Mitochondrial proton/calcium exchanger protein (LETM1), Sus scrofa

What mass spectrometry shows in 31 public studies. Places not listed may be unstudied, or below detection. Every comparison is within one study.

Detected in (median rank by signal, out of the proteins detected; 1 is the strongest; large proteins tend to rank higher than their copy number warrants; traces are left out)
• anterior pituitary cells  #66 of 6400 (1 study)
• left ventricle  #320 of 5000 (1 study)
• cecum  #310 of 3500 (1 study)
• granulosa cells  #350 of 3700 (2 studies, 260 to 440)
• distal colon  #340 of 3200 (1 study)
• right ventricle  #440 of 5000 (1 study)
• caudate nucleus  #440 of 5100 (1 study)
• jejunum  #370 of 3500 (1 study)
• ileum  #380 of 3300 (1 study)
• endometrium  #480 of 5100 (1 study)
• cerebral cortex  #460 of 4600 (1 study)
• heart  #260 of 1400 (1 study)
• sperm  #300 of 1700 (1 study)
• proximal colon  #440 of 3500 (1 study)
• left atrium  #540 of 5200 (1 study)
• right atrium  #560 of 5200 (1 study)
• IPEC-J2 cells  #360 of 2000 (1 study)
• IPEC-J2 cells (Sus scrofa with Salmonella enterica)  #370 of 2100 (1 study)
• kidney  #540 of 3300 (1 study)
• stomach fundus  #460 of 2400 (1 study)
• sperm  #400 of 1800 (1 study)
• duodenum  #650 of 3500 (1 study)
• pancreatic ductal organoids  #1100 of 8300 (1 study)
• stomach pylorus  #770 of 3000 (1 study)
• heart  #770 of 2400 (1 study)
• heart left ventricle  #790 of 2400 (2 studies, 620 to 960)
• peripheral blood mononuclear cells  #960 of 2800 (1 study)
• jejunum  #700 of 1300 (1 study)
• longissimus dorsi muscle  #1500 of 5100 (1 study)
• jejunum (Sus scrofa domesticus with Porcine epidemic diarrhea virus)  #740 of 1300 (1 study)
• vocal fold  #850 of 1600 (1 study)
• pancreas  #1800 of 6500 (2 studies, 1500 to 2100)
• lung  #1900 of 6100 (1 study)
• lung  #1800 of 4600 (1 study)
• liver  #2000 of 5600 (1 study)
• fermented sausage (Sus scrofa with Lactococcus lactis)  #1200 of 1900 (1 study)
• lung upper lobe  #1600 of 2900 (1 study)
• lung lower lobe  #1700 of 3200 (1 study)
• skeletal muscle  #1700 of 3000 (1 study)
• breast  #1500 of 2200 (1 study)

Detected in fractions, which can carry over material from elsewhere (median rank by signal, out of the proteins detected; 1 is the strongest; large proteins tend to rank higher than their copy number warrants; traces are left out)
• gastric parietal cells, stimulation-associated vesicles  #630 of 2400 (1 study)
• gastric parietal cells, tubulovesicles  #660 of 2400 (1 study)

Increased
• backfat of Ningxiang barrow pigs; 240 days vs 60 days of age: 3.3x (n=3)